## aminodeoxychorismate synthase (ZMO0113) in Zymomonas mobilis

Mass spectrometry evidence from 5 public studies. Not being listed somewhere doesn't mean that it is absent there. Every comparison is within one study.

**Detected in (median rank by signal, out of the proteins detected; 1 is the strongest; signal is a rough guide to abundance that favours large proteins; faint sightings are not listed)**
• cultured cells [no. 510 of 1500 (5 studies, 410 to 750)]

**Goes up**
• sucrose-adapted growth vs glucose growth [cell pellets of Zymomonas mobilis ZM4 expressing Caulobacter crescentus glycosyl hydrolase GH3]: 1.9x (n=3)
• sucrose-adapted growth vs glucose growth [extracellular fraction (culture supernatant) of Zymomonas mobilis ZM4 expressing Caulobacter crescentus glycosyl hydrolase GH3]: 1.8x (n=3)
• minimal vs rich medium, anaerobic, stationary phase [Zymomonas mobilis ZM4 cells grown in minimal medium with glucose vs Zymomonas mobilis ZM4 cells grown in rich medium with glucose]: 1.9x (n=3)

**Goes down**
• oxygen exposure for 120 min vs anaerobic time zero [Zymomonas mobilis ZM4 cultures in minimal glucose medium]: 2.1x (n=3)
• cellobiose-adapted growth vs glucose growth [cell pellets of Zymomonas mobilis ZM4 expressing Caulobacter crescentus glycosyl hydrolase GH3]: 1.7x (n=3)
• aerobic vs anaerobic growth, rich medium, growth phase [Zymomonas mobilis ZM4 cells grown in rich medium with glucose]: 8.9x (n=3)
• 100% hydrolysate vs minimal medium [Zymomonas mobilis ZM4 cultures grown anaerobically]: 2x (n=3)
• 0.3 M ethanol vs untreated minimal medium [Zymomonas mobilis ZM4 cultures grown anaerobically]: 1.5x (n=3)